## BT_2103 – Transcriptional regulator, Bacteroides thetaiotaomicron [Q8A5Y3]

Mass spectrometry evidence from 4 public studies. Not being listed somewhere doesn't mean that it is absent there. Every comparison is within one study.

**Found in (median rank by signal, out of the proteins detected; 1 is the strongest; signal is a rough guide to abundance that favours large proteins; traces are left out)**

  cultured cells; no. 980 of 1900 (4 studies, 930 to 1400)
  cultured cells (Bacteroides thetaiotaomicron with Agathobacter rectalis); no. 1200 of 2000 (1 study)

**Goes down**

  BT1221 (G6PDH) deletion vs wild type, in whole cells of Bacteroides thetaiotaomicron VPI-5482: 2.6× (n=6)
  rokA (glucokinase) deletion vs wild type, in whole cells of Bacteroides thetaiotaomicron VPI-5482: 1.5× (n=5)